== Mus musculus Col4a4 Collagen alpha-4(IV) chain ==

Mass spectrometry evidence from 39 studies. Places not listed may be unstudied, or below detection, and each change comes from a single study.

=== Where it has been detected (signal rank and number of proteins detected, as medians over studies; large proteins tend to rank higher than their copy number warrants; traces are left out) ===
kidney glomerulus — no. 46 of 8800 (1 study)
glomeruli — no. 160 of 9700 (1 study)
cornea (Mus musculus with Homo sapiens) — no. 190 of 830 (1 study)
cornea — no. 200 of 880 (1 study)
glomerulus — no. 780 of 4200 (5 studies, 98 to 4200)
thoracic aorta — no. 1200 of 7900 (1 study)
kidney tubules — no. 1100 of 6100 (2 studies, 980 to 1200)
podocytes — no. 1600 of 5500 (2 studies, 1200 to 2000)
kidney — no. 1800 of 5900 (10 studies, middle half 1500 to 2900)
mesangial cells — no. 1500 of 3500 (1 study)
lung — no. 1900 of 5400 (8 studies, middle half 1400 to 2400)
glomerular endothelial cells — no. 1800 of 4000 (1 study)
testis — no. 2700 of 7800 (2 studies, 2400 to 3000)
lung tumor — no. 2500 of 5500 (1 study)
left ventricle — no. 2500 of 5100 (2 studies, 2300 to 2800)
right ventricle — no. 2800 of 4800 (2 studies, 2700 to 2800)
frontal cortex — no. 2700 of 4200 (1 study)
mIMCD3 cells — no. 3200 of 5500 (1 study)
liver — no. 4400 of 8600 (3 studies, 3400 to 5200)
ovary — no. 5400 of 7900 (1 study)

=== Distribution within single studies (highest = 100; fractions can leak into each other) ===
kidney 100, liver 18, brain 8

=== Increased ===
unilateral ureteral obstruction vs sham operation — kidney of adult mice — 4.8-fold (n=5)
old (20 months) vs young (3 months) — ventricular septum of male C57BL/6J mice — 2.3-fold (n=5)

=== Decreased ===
medium from Atg7 knockout adipocytes vs medium from wild type adipocytes, both on high-fat diet — medium conditioned for 24 h by gonadal white adipose tissue adipocytes from high-fat-diet-fed mice — 2.9-fold (n=4)
ischemia-reperfusion injury vs sham, both on control diet — kidney of male mice — 1.7-fold (n=3)
ischemia-reperfusion injury vs sham, both on methionine-deprived diet — kidney of male mice — 1.8-fold (n=3)

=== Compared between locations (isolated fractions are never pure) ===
kidney vs brain — Mus musculus — 12-fold higher (n=2)